PDP3, PWWP domain-containing protein 3, Arabidopsis thaliana

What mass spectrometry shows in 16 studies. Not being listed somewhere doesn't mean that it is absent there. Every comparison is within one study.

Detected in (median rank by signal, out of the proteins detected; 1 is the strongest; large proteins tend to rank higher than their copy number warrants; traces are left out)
- cultured cells: #1900 of 5100 (2 studies, 1600 to 2100)
- seed: #2600 of 7800 (1 study)
- root: #3400 of 7600 (3 studies, 2700 to 3800)
- whole plant: #4700 of 7500 (2 studies, 3200 to 6100)

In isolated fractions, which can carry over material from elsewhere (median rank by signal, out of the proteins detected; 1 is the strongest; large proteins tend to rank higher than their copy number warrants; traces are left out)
- leaf nuclei, nuclear extract: #220 of 1600 (1 study)

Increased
- seeds of Arabidopsis thaliana accession Cvi-0 vs seeds of Arabidopsis thaliana accession Col-0 | Cvi-0 vs Col-0, imbibed seeds, polysomal fraction | 2.6x (n=3)

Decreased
- seeds of Arabidopsis thaliana accession Cvi-0 | imbibed (48 h) vs after-ripened seeds, monosomal fraction | 2.1x (n=3)

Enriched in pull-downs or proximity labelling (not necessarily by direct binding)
- anti-GFP pull-downs from nuclear extracts of induced inflorescences of Arabidopsis thaliana pSPL:SPL-GFP pAP1:AP1-GR ap1 cal plants at 9 days after induction vs nuclear extracts of induced inflorescences of Arabidopsis thaliana pSPL:SPL-GFP pAP1:AP1-GR ap1 cal plants at 9 days after induction | SPL-GFP anti-GFP pull-down vs input | 4.9x (n=4)
- anti-GFP pull-downs from nuclei-enriched extracts of leaves of transgenic Arabidopsis thaliana plants | TRB1-GFP pull-down vs EDS1-GFP background control | 2.1x (n=3)
- anti-FLAG immunoprecipitates from crosslinked nuclei of Arabidopsis thaliana seedlings | VRN1-FLAG line #37 IP vs IP in wild type without the transgene | 4.3x (n=2)
- streptavidin pull-downs from 10-day-old Arabidopsis thaliana seedlings | ACINUSΔRSB-TurboID vs TurboID-YFP control | 2.2x (n=3)
- biotin-labelled streptavidin pull-downs from transgenic Arabidopsis thaliana seedlings expressing nuclear TurboID-YFP | histone H2B-TurboID pull-down vs nuclear TurboID-YFP control | 6.7x (n=3)
- GFP-trap pull-downs from nuclei of Arabidopsis thaliana shoot tissue | CHR4 pull-down vs YFP alone | 5.3x (n=3)